## Mus musculus EF-hand calcium binding domain 3 (Efcab3)

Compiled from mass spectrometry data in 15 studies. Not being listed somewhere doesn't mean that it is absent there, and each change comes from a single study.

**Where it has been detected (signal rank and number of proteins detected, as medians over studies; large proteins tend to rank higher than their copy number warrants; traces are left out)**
fibroblasts [#1000 of 4800 (1 study)]
motor cortex [#1200 of 2100 (1 study)]
embryonic cerebral cortex [#2000 of 5300 (1 study)]
sperm [#2000 of 4600 (2 studies, 1500 to 2400)]
CD4+ T cells [#2500 of 4700 (2 studies, 1300 to 3800)]
Hoxb8-derived macrophages [#2500 of 4300 (1 study)]
gastruloids [#2700 of 5000 (1 study)]
embryonic stem cells [#4100 of 7200 (1 study)]
liver sinusoidal endothelial cells [#4100 of 6500 (1 study)]
Th2 cells [#4800 of 7200 (1 study)]

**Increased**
medium from Atg7 knockout adipocytes vs medium from wild type adipocytes, both on high-fat diet [medium conditioned for 24 h by gonadal white adipose tissue adipocytes from high-fat-diet-fed mice]: 2.6-fold (n=4)

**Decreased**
48 h vs 0 h [mouse embryonic stem cell-derived gastruloids]: 1.9-fold (n=3)
72 h vs 0 h [mouse embryonic stem cell-derived gastruloids]: 1.7-fold (n=3)
hepatocyte Tsc1 knockout with RagA GTP vs wild type [livers of adult female mice after 24 h fasting]: 1.3-fold (n=4)

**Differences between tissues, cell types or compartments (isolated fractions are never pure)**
sorted mast cells vs total peritoneal exudate cells [Mus musculus]: 13-fold higher (n=6)